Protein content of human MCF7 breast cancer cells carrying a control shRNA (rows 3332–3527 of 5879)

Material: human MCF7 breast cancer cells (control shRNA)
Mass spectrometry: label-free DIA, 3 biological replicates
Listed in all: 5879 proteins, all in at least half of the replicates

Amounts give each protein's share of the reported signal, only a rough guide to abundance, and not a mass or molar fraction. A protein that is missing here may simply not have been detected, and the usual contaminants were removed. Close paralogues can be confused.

symbol,share (ppm),seen_in
C1orf198,22,3/3
CETN2,22,3/3
ATXN2,22,3/3
SLC30A9,22,3/3
NUP62,22,3/3
RNPEP,22,3/3
ARL14EP,22,3/3
COMTD1,22,3/3
VPS52,22,3/3
WASHC5,22,3/3
BRD1,22,3/3
RNF34,22,3/3
P4HTM,22,3/3
RPUSD3,22,3/3
DBT,22,3/3
NSD1,22,3/3
PROSER2,22,3/3
ALMS1,22,2/3
TAF7,22,3/3
YBX2,22,3/3
PLXNA1,22,3/3
TASOR,22,3/3
IGF2BP2,22,3/3
FAM241B,21,3/3
GTF2F2,21,3/3
SEL1L,21,3/3
TBC1D23,21,3/3
M6PR,21,3/3
ZNF316,21,3/3
AKAP13,21,3/3
NDUFB5,21,3/3
BCAS3,21,3/3
RBM7,21,3/3
ADSS2,21,3/3
COPB1,21,3/3
NKAP,21,3/3
RANBP6,21,3/3
MFF,21,3/3
ATF7IP,21,3/3
PRIM1,21,3/3
ALDH16A1,21,3/3
EIF2B4,21,3/3
RALBP1,21,3/3
ARIH1,21,3/3
VPS29,21,3/3
STBD1,21,3/3
E2F4,21,3/3
ARRB1,21,3/3
UACA,21,3/3
HCFC2,21,3/3
UBXN4,21,3/3
SULF2,21,3/3
IDUA,21,3/3
VAMP3,21,3/3
MGST1,21,3/3
TAF6,21,3/3
ERLIN1,21,3/3
MOCS3,21,3/3
CHMP2B,21,3/3
MORC2,21,3/3
NCK1,21,3/3
CDKAL1,21,3/3
COBLL1,21,3/3
TMEM160,21,3/3
UBR7,21,3/3
TUBB2A,21,3/3
MED15,21,3/3
PEF1,21,3/3
BRD7,21,3/3
PRPF18,21,3/3
PHRF1,21,3/3
ABRAXAS2,21,3/3
EHD2,21,3/3
MVK,21,3/3
FAM234A,21,3/3
EXOSC2,21,3/3
UTP6,21,3/3
NIPSNAP3A,21,3/3
HAT1,21,3/3
SKIC3,21,3/3
ACTBL2,21,3/3
USP48,21,3/3
SAP30BP,21,3/3
SYAP1,21,3/3
PLS3,21,3/3
GPATCH1,21,3/3
PKN1,21,3/3
HAGH,21,3/3
PKN2,21,3/3
USP20,21,3/3
EXOSC7,21,3/3
CXXC1,21,3/3
LPP,21,3/3
ZNF512B,21,3/3
SRFBP1,21,3/3
ZNF318,21,3/3
TPRG1L,21,3/3
BAZ2A,21,3/3
SLC35B2,21,3/3
ATP2B2,21,3/3
TOMM20,21,3/3
SLC25A12,21,3/3
FSAF1,21,3/3
GPHN,21,3/3
PLBD1,21,2/3
CTR9,21,3/3
RPS19BP1,21,3/3
MEAF6,21,3/3
MBOAT7,21,3/3
MAN2A2,21,3/3
DIPK2A,20,3/3
STK3,20,3/3
TGFB2,20,3/3
RNASEH2B,20,3/3
CTDSPL2,20,3/3
PLCD3,20,3/3
FREM2,20,3/3
ADPGK,20,3/3
SERPINB1,20,3/3
ULK1,20,3/3
BPNT1,20,3/3
MTERF4,20,3/3
EXOSC9,20,3/3
PPP1R9B,20,3/3
GGA1,20,3/3
SULT2B1,20,3/3
ZNF446,20,3/3
NIPBL,20,3/3
AAMP,20,3/3
CTTNBP2NL,20,3/3
RAB3GAP2,20,3/3
NAGLU,20,3/3
TASOR2,20,3/3
USP15,20,3/3
NOL9,20,3/3
FNBP1,20,3/3
DUSP12,20,3/3
NIP7,20,3/3
ARID4A,20,3/3
PRKD2,20,3/3
PTK2,20,3/3
NIF3L1,20,3/3
BSPRY,20,3/3
BAG2,20,3/3
GCC1,20,3/3
CARMIL1,20,3/3
EPHX1,20,3/3
PDSS2,20,3/3
PICALM,20,3/3
MTA3,20,3/3
LMCD1,20,3/3
TRMT2A,20,3/3
LDLR,20,3/3
PRMT1,20,3/3
STC2,20,3/3
IAH1,20,3/3
SOAT1,20,3/3
BTAF1,20,3/3
DDX20,20,3/3
ANKRD39,20,3/3
YBX3,20,3/3
SNX15,20,3/3
STK10,20,3/3
RGS10,20,3/3
ANKFY1,20,3/3
SFXN4,20,3/3
SYTL1,20,3/3
SEMA4C,20,3/3
RABGEF1,20,3/3
TUBD1,20,3/3
PRKAR2B,20,3/3
SNAPIN,20,3/3
NCAPD2,20,3/3
QDPR,20,3/3
NAGPA,20,3/3
KMT2B,20,3/3
PTGR3,20,3/3
DCBLD1,20,3/3
ATRX,20,3/3
ME1,20,3/3
HDAC2,20,3/3
PPP1R12C,20,3/3
PTPRS,20,3/3
SELENBP1,20,3/3
EXOC6B,20,3/3
MAP7D1,20,3/3
GALC,20,3/3
MTFR1,20,3/3
ZC3H8,20,3/3
GNPNAT1,20,3/3
AQR,20,3/3
EAPP,20,3/3
SNF8,20,3/3
NFATC2IP,20,3/3
VAV2,20,3/3
THBS1,20,3/3